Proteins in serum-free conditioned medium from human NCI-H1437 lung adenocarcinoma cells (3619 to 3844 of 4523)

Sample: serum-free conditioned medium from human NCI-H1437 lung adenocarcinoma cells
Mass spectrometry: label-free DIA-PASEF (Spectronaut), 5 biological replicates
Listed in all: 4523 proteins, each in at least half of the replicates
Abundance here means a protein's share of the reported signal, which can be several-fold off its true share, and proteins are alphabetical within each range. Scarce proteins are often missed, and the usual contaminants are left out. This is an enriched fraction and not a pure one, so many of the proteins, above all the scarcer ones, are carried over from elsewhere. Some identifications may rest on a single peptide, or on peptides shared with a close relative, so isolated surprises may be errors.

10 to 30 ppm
gene,accession
ABCF3,Q9NUQ8
ABLIM1,O14639
ABR,Q12979
ACP2,P11117
AFG2A,Q8NB90
AKAP9,Q99996
ALDH4A1,P30038
ALDH6A1,Q02252
ANAPC7,Q9UJX3
AP1S3,Q96PC3
APPL2,Q8NEU8
AQR,O60306
ARAF,P10398
ARFIP2,P53365
ARIH2,O95376
ASMTL,O95671
ASRGL1,Q7L266
ATE1,O95260
ATG5,Q9H1Y0
ATL3,Q6DD88
ATP6V0A1,Q93050
AUP1,Q9Y679
B3GNT5,Q9BYG0
BET1L,Q9NYM9
BOP1,Q14137
BPGM,P07738
BRD2,P25440
BRD3,Q15059
BRIX1,Q8TDN6
BTAF1,O14981
BYSL,Q13895
C11orf98,E9PRG8
C1orf52,Q8N6N3
CBLL1,Q75N03
CC2D1A,Q6P1N0
CCDC80,Q76M96
CCDC91,Q7Z6B0
CCNH,P51946
CDC26,Q8NHZ8
CDC40,O60508
CDH11,P55287
CDH13,P55290
CDH6,P55285
CDK4,P11802
CDK5,Q00535
CDKN2AIPNL,Q96HQ2
CELSR3,Q9NYQ7
CHAF1B,Q13112
CLIP2,Q9UDT6
CLPX,O76031
CMC4,P56277
COG1,Q8WTW3
COG7,P83436
COL7A1,Q02388
COL9A1,P20849
CRYL1,Q9Y2S2
CSTF2T,Q9H0L4
CTHRC1,Q96CG8
DERPC,P0CG12
DHRS4,Q9BTZ2
DHTKD1,Q96HY7
DHX8,Q14562
DLGAP4,Q9Y2H0
DNAJB12,Q9NXW2
DNAJC21,Q5F1R6
EFEMP2,O95967
EGLN1,Q9GZT9
EPN3,Q9H201
EPS8,Q12929
ERCC6L,Q2NKX8
ESF1,Q9H501
FADD,Q13158
FAF2,Q96CS3
FAP,Q12884
FERMT1,Q9BQL6
FKBP14,Q9NWM8
FTSJ3,Q8IY81
GATAD2A,Q86YP4
GCC2,Q8IWJ2
GCFC2,P16383
GINS3,Q9BRX5
GNB1L,Q9BYB4
GPN1,Q9HCN4
GTF2B,Q00403
GTF2F2,P13984
GTF3C4,Q9UKN8
GTF3C5,Q9Y5Q8
GUK1,Q16774
HINT3,Q9NQE9
HIP1,O00291
HLA-E,P13747
HTRA1,Q92743
IGSF3,O75054
IMPACT,Q9P2X3
INCENP,Q9NQS7
ITCH,Q96J02
ITSN2,Q9NZM3
IWS1,Q96ST2
KIF13A,Q9H1H9
L3HYPDH,Q96EM0
LAMA1,P25391
LAMA2,P24043
LANCL2,Q9NS86
LARP7,Q4G0J3
LETM1,O95202
LIG1,P18858
LLGL2,Q6P1M3
LYZL1/LYZL2,Q6UWQ5
M6PR,P20645
MAP2K6,P52564
MCAT,Q8IVS2
MED18,Q9BUE0
METTL16,Q86W50
METTL26,Q96S19
MIER1,Q8N108
MINDY1,Q8N5J2
MMP7,P09237
MMUT,P22033
MPG,P29372
MPHOSPH10,O00566
MSTO1,Q9BUK6
MT-ATP6,P00846
NAXD,Q8IW45
NCBP3,Q53F19
NCEH1,Q6PIU2
NDUFV2,P19404
NF2,P35240
NFIC,P08651
NFKB2,Q00653
NFS1,Q9Y697
NSDHL,Q15738
NT5C3A,Q9H0P0
NTPCR,Q9BSD7
NUP54,Q7Z3B4
NUP62,P37198
OSBPL9,Q96SU4
PACS1,Q6VY07
PARVB,Q9HBI1
PATJ,Q8NI35
PCDHB8,Q9UN66
PCM1,Q15154
PDPR,Q8NCN5
PDZD11,Q5EBL8
PHB2,Q99623
PHF6,Q8IWS0
PHKG2,P15735
PINX1,Q96BK5
PLSCR1,O15162
PLXND1,Q9Y4D7
PNKD,Q8N490
POGZ,Q7Z3K3
POP1,Q99575
PPM1F,P49593
PPP6R1,Q9UPN7
PRKCD,Q05655
PRMT7,Q9NVM4
PSRC1,Q6PGN9
PTPN6,P29350
PUM1,Q14671
Q6ZSR9,Q6ZSR9
RAB22A,Q9UL26
RABEP1,Q15276
RANBP10,Q6VN20
RBBP6,Q7Z6E9
RBM19,Q9Y4C8
RBM27,Q9P2N5
RBM33,Q96EV2
RCL1,Q9Y2P8
RELCH,Q9P260
RER1,O15258
RFPL4B,Q6ZWI9
RIPK1,Q13546
RNASEH2C,Q8TDP1
RNF181,Q9P0P0
RRP1B,Q14684
RRP7BP/RRP7A,Q9NSQ0
S100A9,P06702
SAAL1,Q96ER3
SART3,Q15020
SCD,O00767
SDCBP2,Q9H190
SDK2,Q58EX2
SEL1L,Q9UBV2
SEPTIN6,Q14141
SERPINA5,P05154
SF3B5,Q9BWJ5
SHANK2,Q9UPX8
SKIC3,Q6PGP7
SLAIN2,Q9P270
SMARCA4,P51532
SNX8,Q9Y5X2
SORBS3,O60504
SPEN,Q96T58
SRPK2,P78362
SS18,Q15532
SSR4,P51571
STAT6,P42226
STEAP3,Q658P3
STIM1,Q13586
STX12,Q86Y82
SUGP1,Q8IWZ8
TACC1,O75410
TARBP2,Q15633
TBC1D24,Q9ULP9
TCEAL4,Q96EI5
TGFB1,P01137
TGOLN2,O43493
THBD,P07204
THOC3,Q96J01
THOC6,Q86W42
THYN1,Q9P016
TLN2,Q9Y4G6
TMA16,Q96EY4
TNPO2,O14787
TSPAN5,P62079
TSR2,Q969E8
U2SURP,O15042
USP47,Q96K76
UTP15,Q8TED0
UTP3,Q9NQZ2
VAMP3,Q15836
VCAN,P13611
WDR13,Q9H1Z4
WRNIP1,Q96S55
WTAP,Q15007
ZMAT2,Q96NC0